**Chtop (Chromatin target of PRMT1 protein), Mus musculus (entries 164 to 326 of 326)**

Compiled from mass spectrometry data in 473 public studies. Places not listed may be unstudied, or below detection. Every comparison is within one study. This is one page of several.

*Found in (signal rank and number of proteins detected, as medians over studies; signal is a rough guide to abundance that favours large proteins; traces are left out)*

LLC cells	no. 2500 of 5500 (1 study)
brain	no. 2900 of 6800 (18 studies, middle half 2500 to 3600)
hippocampal CA pyramidal cell layer	no. 2200 of 3800 (1 study)
C2C12 cells	no. 2800 of 6100 (2 studies, 2100 to 3400)
small intestine epithelium	no. 2500 of 4900 (1 study)
bone marrow	no. 2800 of 6200 (3 studies, 1100 to 3900)
neocortex	no. 2600 of 5100 (1 study)
embryonic cerebral cortex	no. 2800 of 6200 (2 studies, 2800 to 2900)
spinal cord macrophages	no. 3300 of 8400 (1 study)
skeletal muscle	no. 2500 of 4600 (5 studies, 1100 to 3700)
B16 cells	no. 2700 of 5600 (1 study)
neuroblastoma tumor	no. 3300 of 8200 (2 studies, 2500 to 4100)
cecum	no. 2400 of 4200 (1 study)
colon epithelium (Mus musculus with Citrobacter rodentium)	no. 2900 of 6300 (1 study)
kidney	no. 3000 of 6700 (9 studies, middle half 2800 to 3700)
embryo head	no. 3200 of 7400 (1 study)
right atrium	no. 2800 of 5500 (1 study)
granulosa cells	no. 2100 of 3200 (1 study)
hippocampus	no. 2900 of 5800 (15 studies, middle half 2300 to 3700)
reprogrammed hepatocytes	no. 2300 of 3800 (1 study)
adipose tissue	no. 3100 of 6500 (1 study)
cerebral cortex	no. 2600 of 4400 (10 studies, middle half 1600 to 3500)
mast cells	no. 3200 of 6600 (1 study)
alveolar type 2 cells	no. 2400 of 3700 (1 study)
colon epithelial cells	no. 3000 of 5800 (4 studies, 1900 to 4600)
muscle-tendon junction	no. 2300 of 3400 (1 study)
B16-F10 cells	no. 3400 of 7400 (1 study)
liver	no. 3000 of 5700 (36 studies, middle half 2600 to 3400)
colon	no. 3600 of 8200 (4 studies, 2100 to 4000)
heart	no. 2700 of 4700 (12 studies, middle half 2300 to 3200)
liver endothelial cells	no. 2600 of 4100 (1 study)
gastric epithelial cells	no. 2700 of 4400 (1 study)
Hoxb8-derived neutrophils	no. 2600 of 3900 (1 study)
preosteoclasts	no. 3100 of 5600 (1 study)
alveolar macrophages	no. 2600 of 4000 (1 study)
gonadal adipose tissue	no. 3300 of 6400 (1 study)
sciatic nerve	no. 3500 of 7000 (3 studies, 2500 to 4300)
pancreatic islets	no. 3800 of 8400 (3 studies, 2600 to 4100)
pericytes	no. 3000 of 5000 (1 study)
cortex	no. 2700 of 4200 (1 study)
spinal cord neural stem cells	no. 3100 of 5400 (1 study)
cortical cultures	no. 2800 of 4200 (1 study)
right ventricle	no. 3000 of 5000 (2 studies)
left ventricle	no. 3000 of 4900 (3 studies, 2400 to 3200)
testis	no. 3300 of 5900 (5 studies, 1300 to 4700)
large intestine	no. 3700 of 7300 (1 study)
cortico-hippocampal neurons	no. 2700 of 4000 (1 study)
pancreas	no. 3800 of 7400 (2 studies, 3200 to 4300)
late 2-cell embryo	no. 3200 of 5200 (2 studies, 2900 to 3400)
T-cell blasts	no. 2800 of 4100 (1 study)
left atrium	no. 3200 of 5300 (2 studies, 3000 to 3500)
thalamus	no. 4200 of 8800 (1 study)
N9 microglia	no. 3700 of 6300 (1 study)
MIN6 cells	no. 4300 of 8300 (1 study)
epididymal white adipose tissue	no. 3300 of 4800 (1 study)
iKras PDAC cells	no. 3400 of 5100 (1 study)
gonadal white adipocytes	no. 4200 of 7600 (1 study)
forebrain	no. 4200 of 7600 (1 study)
Ba/F3 cells	no. 3600 of 5300 (2 studies, 3300 to 3900)
hypothalamus	no. 4100 of 7100 (2 studies, 3700 to 4600)
brown adipose tissue	no. 3900 of 6100 (3 studies, 2900 to 5000)
cortical astrocytes	no. 4100 of 6500 (1 study)
diaphragm	no. 4000 of 6100 (1 study)
liver sinusoidal endothelial cells	no. 4200 of 6500 (1 study)
subcutaneous white adipose tissue	no. 4000 of 5900 (2 studies)
kidney tubules	no. 4600 of 6600 (1 study)
ML-1 cells	no. 4700 of 7100 (1 study)
kidney glomerulus	no. 5900 of 8800 (1 study)
subcutaneous adipose tissue	no. 5900 of 8700 (1 study)
visceral adipose tissue	no. 6100 of 8700 (1 study)

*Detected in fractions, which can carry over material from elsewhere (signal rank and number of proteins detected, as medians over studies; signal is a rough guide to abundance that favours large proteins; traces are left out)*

embryonic stem cells, acid-extracted histones	no. 36 of 1200 (1 study)
Engelbreth-Holm-Swarm sarcoma, extracellular matrix	no. 100 of 1600 (1 study)
Neuro-2a cells, insoluble fraction	no. 89 of 800 (1 study)
forebrain excitatory neurons, nucleus	no. 180 of 2100 (1 study)
pluripotent stem cells, chromatin	no. 380 of 5600 (1 study)
brain, pericentric heterochromatin	no. 270 of 2800 (1 study)
embryonic stem cells, nucleus	no. 460 of 6700 (1 study)
iKras PDAC cells, RNA-bound proteins (OOPS interface)	no. 260 of 2200 (1 study)
liver, pericentric heterochromatin	no. 260 of 2100 (1 study)
C2C12 cells, nucleus	no. 440 of 5800 (1 study)
liver, nucleus	no. 330 of 2800 (1 study)
embryonic stem cells, chromatin	no. 360 of 3200 (5 studies, 200 to 780)
pachytene/diplotene/diakinesis spermatocytes, chromatin	no. 340 of 2000 (1 study)
brain, nucleus	no. 420 of 3100 (1 study)
embryonic stem cells, nuclear extract	no. 600 of 3800 (1 study)
early differentiated embryonic stem cells, chromatin	no. 680 of 4200 (1 study)
leptotene/zygotene spermatocytes, chromatin	no. 450 of 1700 (1 study)
epiblast stem cells, chromatin	no. 780 of 4000 (1 study)
iKras PDAC cells, OOPS organic phase	no. 680 of 2600 (1 study)
bone marrow-derived dendritic cells, phagosomes	no. 660 of 2300 (1 study)
cortical neuron soma, soma	no. 1100 of 5800 (1 study)
bone marrow, membranes	no. 1300 of 8500 (1 study)
pancreas, soluble fraction	no. 1200 of 4000 (1 study)
stem cells, chromatin	no. 1200 of 4300 (1 study)
kidney, nuclear extract	no. 1700 of 7200 (1 study)

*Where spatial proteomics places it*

nucleus	RAW264.7 cells

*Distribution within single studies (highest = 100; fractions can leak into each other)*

blastocyst 100, morula 29, 8-cell embryo 20, late 2-cell embryo 18, down to MII oocytes 1
microglia 100, BV-2 cells 17, cultured microglia 16
cerebellum 100, hippocampus 57, cerebral cortex 44
brain 100, spleen 83, heart 61, gonadal adipose tissue 48, down to kidney 20
paw skin 100, dorsal root ganglion 76, dorsal spinal cord 56, sciatic nerve 37
fractions of neural stem cells: nucleus 100, whole 29, cytosol 18
cerebellum 100, olfactory bulb 73, septum 55, tectum 47, down to hippocampus 40

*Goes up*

8-cell embryo vs 4-cell embryo [mouse oocytes and preimplantation embryos]: 2.3× (n=3)
MYCi361 vs untreated, both activated [primary B cells from mouse lymph nodes]: 1.5× (n=3)
blastocyst vs full-grown oocyte [blastocysts from C57BL/6J female x PWK/PhJ male mice, cultured in vitro from 8-cell embryos vs full-grown oocytes of C57BL/6J female mice]: quantified only in Blastocyst (n=2)
GATA-2 -77 enhancer mutant vs wild type [FACS-sorted blood progenitor cells from mice]: 1.6× (n=3)
DSS colitis day 10 vs healthy [decellularized extracellular matrix of colon from mice]: 4× (n=5)
DSS colitis day 80 vs healthy [decellularized extracellular matrix of colon from mice]: 6.6× (n=5)
GLP-1RA vs vehicle [hypothalamus of male diet-induced obese C57BL/6J mice]: 1.6× (n=5)
late 2-cell embryo vs late 1-cell embryo [mouse oocytes and preimplantation embryos]: 6.3× (n=3)

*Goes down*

activated vs naive [primary B cells from mouse lymph nodes]: 6.1× (n=3)
anti-CD40 (40 h) vs naive [B cells purified from lymph nodes of adult C57BL/6 mice]: 1.6× (n=3)
anti-CD40 + IL-4 (40 h) vs naive [B cells purified from lymph nodes of adult C57BL/6 mice]: 1.8× (n=3)
anti-IgM (40 h) vs naive [B cells purified from lymph nodes of adult C57BL/6 mice]: 2× (n=3)
anti-IgM + anti-CD40 (40 h) vs naive [B cells purified from lymph nodes of adult C57BL/6 mice]: 2× (n=3); this study has 2 more such comparisons
quizartinib (24 h) vs untreated [mouse Ba/F3 cells expressing FLT3-ITD with the insertion in the juxtamembrane domain]: quantified only in JMD untreated (n=4)
mTOR inhibitor (5 days) vs normal E4.5 [single pre-implantation mouse embryos]: 1.7× (n=4)
24 h starvation vs untreated [cultured Kras-driven mouse cancer cells (PMXS vector control line)]: 1.4× (n=3)
lysolecithin lesion at 7 dpi vs no injection [corpus callosum of mice]: quantified only in 0 dpi control (n=4)
lysolecithin lesion at 14 dpi vs no injection [corpus callosum of mice]: quantified only in 0 dpi control (n=5)
actinomycin D (4 h) vs DMSO in unstimulated cells [in vitro-differentiated OT-I effector cytotoxic T lymphocytes from mouse splenocytes]: 3.5× (n=4)
actinomycin D vs DMSO in anti-CD3-stimulated cells (4 h) [in vitro-differentiated OT-I effector cytotoxic T lymphocytes from mouse splenocytes]: 2.8× (n=4)
oxaliplatin (50 uM, 48 h) vs vehicle [cultured dorsal root ganglion explants of adult wild-type mice]: 1.6× (n=4)
Lonp1 siRNA knockdown (48 h) vs non-targeting siRNA [immortalized mouse embryonic fibroblasts]: 1.6× (n=3)
Clpp knockout plus Lonp1 knockdown vs control [immortalized mouse embryonic fibroblasts]: 1.5× (n=3)
Lonp1 siRNA knockdown vs non-targeting siRNA, both in Clpp knockout cells [immortalized mouse embryonic fibroblasts]: 1.6× (n=3)
Ctu1 knockout vs control, both with 50 nM rapamycin [mouse EPP2 pancreatic cancer cells with doxycycline-induced Cas9]: 1.6× (n=5)
differentiated enterocyte-like state (Wnt inhibition with IWP-2) vs crypt-like state (Wnt stimulation with CHIR99021) [mini-gut organoids grown from mouse Lgr5+ intestinal stem cells in Matrigel]: 1.8× (n=3)
differentiated (Wnt inhibition, IWP-2) vs crypt-like (Wnt stimulation, CHIR99021) [mini-gut organoids grown in Matrigel from mouse Lgr5+ intestinal stem cells]: 1.8× (n=3)
4 weeks vs 1 week of age [kidney of C57BL/6J mice]: 2× (n=10)
E15.5 vs E14 [neocortex lysate of CD-1 mice]: 1.6× (n=3)
valinomycin vs vehicle [mouse NIH-3T3 fibroblasts]: quantified only in DMSO control (n=3)
postnatal day 15 vs day 10 [oocytes isolated from mouse ovaries]: 2.4× (n=6)
24 h 2D culture of primary hepatocytes vs whole liver [primary hepatocytes isolated from liver of adult male C57BL/6NTac mice and 2D-cultured vs liver of adult male C57BL/6NTac mice]: 2.5× (n=8)
LPS vs untreated, in ROSA control knockout cells [RAW264.7-Dox-Cas9 mouse macrophage cells with Cas9 induced by doxycycline]: 1.8× (n=3)
rd10 retinal degeneration vs wild type [retinas of young adult C57BL/6J mice raised in the dark until P28 then in cyclic light]: 1.7× (n=6)

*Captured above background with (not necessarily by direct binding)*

anti-RBM5 rabbit antibody pull-down vs no-antibody control, wild type [brain tissue of wild-type and R6/2 Huntington's disease model mice, co-immunoprecipitation]: quantified only in WT RBM5 rabbit Ab (n=4)
UV cross-linked vs non-cross-linked, R6/2 model [RNA-bound peptides from brain cells of 12-week-old wild-type and R6/2 Huntington's disease model mice]: 470× (n=5)
EU-labelled vs no-EU control, 0 h of NANOG degradation [EU-RNA click-chemistry pull-downs from mouse embryonic stem cells]: 3.8× (n=3)
EU-labelled vs no-EU control, 2 h of NANOG degradation [EU-RNA click-chemistry pull-downs from mouse embryonic stem cells]: 5× (n=3)
EU-labelled vs no-EU control, 6 h of NANOG degradation [EU-RNA click-chemistry pull-downs from mouse embryonic stem cells]: 22× (n=3)
KLF5 antibody pull-down vs IgG control [anti-KLF5 and control IgG immunoprecipitations from mouse E14 embryonic stem cells]: 3.2× (n=3)
anti-PER2 immunoprecipitation from wild-type vs Per1/2 knockout extract [immunoprecipitates from liver nuclear extracts of mice]: 2.2× (n=2)
UV-crosslinked vs non-crosslinked oligo-dT pull-down, normoxia [oligo-dT pull-downs of mRNA-bound proteins from mouse mIMCD-3 cells]: 2.8× (n=4)
UV-crosslinked vs non-crosslinked oligo-dT pull-down, hypoxia [oligo-dT pull-downs of mRNA-bound proteins from mouse mIMCD-3 cells]: 2.1× (n=3)
wild-type SFPQ pull-down vs empty vector [co-immunoprecipitations from mouse N2A cells expressing HA-tagged human SFPQ variants or empty vector]: 3.6× (n=4)
altSFPQ pull-down vs empty vector [co-immunoprecipitations from mouse N2A cells expressing HA-tagged human SFPQ variants or empty vector]: 3.1× (n=4)
NLS-truncated SFPQ pull-down vs empty vector [co-immunoprecipitations from mouse N2A cells expressing HA-tagged human SFPQ variants or empty vector]: 2.5× (n=4)
wild-type SFPQ pull-down vs empty vector, both under oxidative stress [co-immunoprecipitations from mouse N2A cells expressing HA-tagged human SFPQ variants or empty vector]: 2× (n=4)
altSFPQ pull-down vs empty vector, both under oxidative stress [co-immunoprecipitations from mouse N2A cells expressing HA-tagged human SFPQ variants or empty vector]: 2.1× (n=4)
Zbtb2-HAF pull-down vs no-bait control pull-down, wild-type cells [streptavidin pull-downs from nuclear lysates of mouse TNG-A embryonic stem cells with BirA]: quantified only in Zbtb2-HAF wild type (n=3)
EED pull-down from wild-type vs Eed knockout cells [anti-EED pull-downs from mouse trophoblast stem cells]: 2.2× (n=3)
KLF5 antibody pull-down vs IgG control [anti-KLF5 and control IgG immunoprecipitations from mouse trophoblast stem cells]: 5.1× (n=3)

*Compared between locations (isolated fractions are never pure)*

isolated brain endothelial cells vs full brain tissue [Mus musculus]: 2.1× higher (n=4)
cerebellum vs frontal cortex [Mus musculus]: 2.1× higher (n=8)
kidney vs brain [Mus musculus]: 1.4× lower (n=2)
kidney vs liver, ZT4 [Mus musculus nuclear extract]: 1.7× higher (n=3)
Lgr5-high cells vs Lgr5-low cells [Mus musculus]: 2× higher (n=12)
lung vs liver, ZT7 [Mus musculus nuclear extract]: 2.9× lower (n=3)
nucleus vs whole cell input [mouse neural stem cells]: 3.5× higher (n=4)
nucleus vs cytosol [mouse neural stem cells]: 5.1× higher (n=4)
podocytes vs endothelial cells [Mus musculus]: 1.8× lower (n=5)